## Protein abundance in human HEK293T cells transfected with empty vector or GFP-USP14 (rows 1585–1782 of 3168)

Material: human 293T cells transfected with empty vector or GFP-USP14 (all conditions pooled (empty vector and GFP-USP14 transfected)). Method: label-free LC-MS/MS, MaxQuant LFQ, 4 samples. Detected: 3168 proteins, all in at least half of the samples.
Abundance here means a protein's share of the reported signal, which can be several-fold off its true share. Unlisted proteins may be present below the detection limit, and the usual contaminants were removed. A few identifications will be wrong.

1585. EHD1  69 ppm
1586. DCUN1D5  69 ppm
1587. NFKB2  69 ppm
1588. COPS8  69 ppm
1589. USP10  68 ppm
1590. DNAAF5  68 ppm
1591. DNTTIP2  68 ppm
1592. S100A11  68 ppm, detected in 3 of 4
1593. PPAT  68 ppm
1594. ARIH1  68 ppm
1595. EEF1A2  68 ppm
1596. RBM15  68 ppm
1597. NOP10  68 ppm
1598. PUS7  68 ppm
1599. TBRG4  68 ppm
1600. EIF3J  67 ppm
1601. EDC3  67 ppm
1602. GTF2F2  67 ppm
1603. DPM1  67 ppm
1604. ADPGK  67 ppm
1605. PTRHD1  66 ppm
1606. DNAJB11  66 ppm
1607. GNA11  66 ppm
1608. NOL10  66 ppm
1609. DCXR  66 ppm
1610. MYO1C  66 ppm
1611. EIF1B  66 ppm
1612. ENOPH1  66 ppm
1613. UTP14A  66 ppm
1614. AK1  66 ppm
1615. THUMPD1  66 ppm
1616. OGDH  66 ppm
1617. PNO1  65 ppm
1618. SEC23B  65 ppm
1619. NDUFA6  65 ppm
1620. GEMIN4  65 ppm
1621. UGDH  65 ppm
1622. CTNNB1  65 ppm
1623. JPT1  64 ppm
1624. ADRM1  64 ppm
1625. TMEM59  64 ppm
1626. MRI1  64 ppm
1627. SEC24C  64 ppm
1628. POFUT1  64 ppm
1629. NENF  64 ppm
1630. ANAPC7  64 ppm
1631. TIA1  64 ppm
1632. ALDH3A2  64 ppm
1633. ATG3  64 ppm
1634. NUP54  63 ppm
1635. DDX20  63 ppm
1636. UBE2T  63 ppm
1637. P3H1  63 ppm
1638. STXBP3  63 ppm
1639. RRP15  63 ppm
1640. RFC4  63 ppm
1641. SUPV3L1  63 ppm
1642. HNRNPLL  62 ppm
1643. PPWD1  62 ppm
1644. PPID  62 ppm
1645. MOV10  62 ppm
1646. MAN2B1  62 ppm
1647. PDCD10  62 ppm
1648. BROX  62 ppm
1649. UFC1  62 ppm
1650. SH3GL1  62 ppm
1651. TBCB  62 ppm
1652. GINS4  62 ppm
1653. GORASP2  62 ppm
1654. MMS19  62 ppm
1655. ALDH5A1  61 ppm
1656. UHRF1  61 ppm
1657. UQCR10  61 ppm
1658. ARHGAP1  61 ppm
1659. DR1  61 ppm
1660. PDCD4  61 ppm
1661. SNX6  61 ppm
1662. NVL  61 ppm
1663. SAP18  61 ppm
1664. TPD52  61 ppm
1665. HMGN5  61 ppm, detected in 3 of 4
1666. LYPLA2  61 ppm
1667. ERLIN1  61 ppm, detected in 3 of 4
1668. CAB39  60 ppm
1669. GTPBP1  60 ppm
1670. DYNC2H1  60 ppm, detected in 3 of 4
1671. TXN2  60 ppm
1672. ADK  60 ppm
1673. PPP1R8  60 ppm
1674. NCOA5  60 ppm
1675. NHLRC2  60 ppm
1676. MTX2  60 ppm
1677. CYB5A  60 ppm
1678. WBP11  60 ppm
1679. MCAT  60 ppm
1680. NPC2  60 ppm
1681. PUS1  60 ppm
1682. ATAD3B  60 ppm
1683. MYCBP  60 ppm, detected in 3 of 4
1684. CPVL  60 ppm
1685. MRPS34  60 ppm
1686. COLGALT1  60 ppm
1687. MRPS35  59 ppm
1688. ZC3H11A  59 ppm
1689. YY1/YY2  59 ppm
1690. IRGQ  59 ppm
1691. SIN3A  59 ppm
1692. UBA5  59 ppm
1693. SEC61B  59 ppm
1694. EHD4  59 ppm
1695. VPS4B  59 ppm
1696. CTR9  59 ppm
1697. SOD2  59 ppm
1698. POGLUT3  58 ppm
1699. CENPV  58 ppm
1700. MRPL4  58 ppm
1701. PRPF38A  58 ppm
1702. CHMP1A  58 ppm
1703. CTPS2  58 ppm
1704. ARL1  58 ppm
1705. SCRN1  58 ppm
1706. SEC61A1  58 ppm
1707. POLR1D  58 ppm
1708. STX7  58 ppm
1709. NDUFS5  58 ppm
1710. KIF2A  58 ppm
1711. PPIL1  58 ppm
1712. NTPCR  57 ppm
1713. WDR44  57 ppm
1714. AQR  57 ppm
1715. FKBP2  57 ppm
1716. WDR46  57 ppm
1717. SPTLC1  57 ppm
1718. ABHD14B  57 ppm
1719. TXLNG  57 ppm
1720. EIF2AK2  57 ppm
1721. TOMM6  57 ppm, detected in 3 of 4
1722. SLC4A1AP  56 ppm
1723. NIF3L1  56 ppm
1724. NIFK  56 ppm
1725. DDX23  56 ppm
1726. TWF1  56 ppm
1727. NRDC  56 ppm
1728. ATP5ME  56 ppm
1729. POLD1  56 ppm
1730. YKT6  56 ppm
1731. PPP6R3  56 ppm
1732. LAPTM4A  56 ppm, detected in 3 of 4
1733. FTO  55 ppm
1734. PGM2  55 ppm
1735. COTL1  55 ppm
1736. THOC5  55 ppm
1737. MCMBP  55 ppm
1738. PRC1  55 ppm
1739. MRPL47  55 ppm
1740. NMD3  55 ppm
1741. RAB8A  55 ppm
1742. MBNL1  55 ppm
1743. BCS1L  55 ppm
1744. NOL9  55 ppm, detected in 3 of 4
1745. ATP6V1E1  55 ppm
1746. EXOSC6  55 ppm
1747. RPP30  55 ppm
1748. HDGFL2  55 ppm
1749. UBQLN4  55 ppm
1750. CAPN1  55 ppm
1751. MTX1  55 ppm
1752. HYPK  55 ppm
1753. PMVK  55 ppm
1754. SRPRA  55 ppm
1755. TARS2  54 ppm
1756. ENY2  54 ppm, detected in 3 of 4
1757. SCAMP2  54 ppm
1758. OCIAD1  54 ppm
1759. MRPS23  54 ppm
1760. WDR18  54 ppm
1761. PDLIM5  54 ppm
1762. TBC1D15  54 ppm
1763. FXR2  54 ppm
1764. NPLOC4  54 ppm, detected in 3 of 4
1765. OPA1  54 ppm
1766. REXO2  54 ppm
1767. TIMM10  54 ppm
1768. PRPS2  54 ppm
1769. RCL1  54 ppm
1770. LARS2  54 ppm
1771. SEC11A  53 ppm
1772. RACGAP1  53 ppm
1773. DDX52  53 ppm
1774. MMAB  53 ppm
1775. AAMP  53 ppm
1776. PTPN1  53 ppm
1777. KPNA3  53 ppm
1778. TYMS  53 ppm
1779. RTCA  53 ppm
1780. ATP5MF  53 ppm
1781. PSMF1  53 ppm
1782. POLE3  53 ppm